**Pseudomonas aeruginosa PA3466 (Probable ATP-dependent RNA helicase) [Q9HYE0]**

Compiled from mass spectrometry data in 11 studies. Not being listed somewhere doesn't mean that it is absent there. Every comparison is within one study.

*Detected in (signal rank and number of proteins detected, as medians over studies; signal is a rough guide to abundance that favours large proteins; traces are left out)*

cultured cells (Pseudomonas aeruginosa with Pseudomonas phage phiKZ) — #600 of 3000 (2 studies, 450 to 740)
cultured cells — #920 of 3100 (8 studies, middle half 630 to 1200)
intracellular in epithelial cells (Pseudomonas aeruginosa with Homo sapiens) — #1500 of 4200 (1 study)
cultured cells (Pseudomonas aeruginosa with Pseudomonas phage WCHPA-P1) — #2000 of 3400 (1 study)

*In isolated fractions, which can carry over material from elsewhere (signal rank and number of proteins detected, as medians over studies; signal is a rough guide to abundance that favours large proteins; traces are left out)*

cultured cells, extracellular vesicles — #230 of 1800 (1 study)